Title: Trypanosoma cruzi Tc00.1047053508397.30 (SPFH domain / Band 7 family protein, putative)

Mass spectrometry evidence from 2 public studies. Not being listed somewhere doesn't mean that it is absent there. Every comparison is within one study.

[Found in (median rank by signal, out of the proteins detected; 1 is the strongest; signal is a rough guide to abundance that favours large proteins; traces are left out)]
* cultured cells; rank 670 of 1900 (1 study)
* cultured cells; rank 1100 of 1900 (1 study)
* epimastigotes; rank 3200 of 7500 (1 study)
* amastigotes; rank 3200 of 4700 (1 study)